# Trypanosoma cruzi TCDM_14502, Kinetoplast DNA-associated protein

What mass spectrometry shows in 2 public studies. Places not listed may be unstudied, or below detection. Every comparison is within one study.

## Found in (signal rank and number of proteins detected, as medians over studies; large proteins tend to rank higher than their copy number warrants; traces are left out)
cultured cells (Trypanosoma cruzi with Rattus norvegicus); rank 1100 of 3100 (1 study)
cultured cells; rank 2200 of 3500 (2 studies)

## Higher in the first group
Trypanosoma cruzi Sylvio X10 amastigotes purified from infected H9-C2 cardiomyocyte cultures vs Trypanosoma cruzi Sylvio X10 epimastigotes from axenic culture | amastigotes vs epimastigotes | 4.4-fold (n=4)
Trypanosoma cruzi Sylvio X10 cell culture-derived trypomastigotes from infected H9-C2 cardiomyocyte cultures vs Trypanosoma cruzi Sylvio X10 epimastigotes from axenic culture | cell-derived trypomastigotes vs epimastigotes | 1.5-fold (n=4)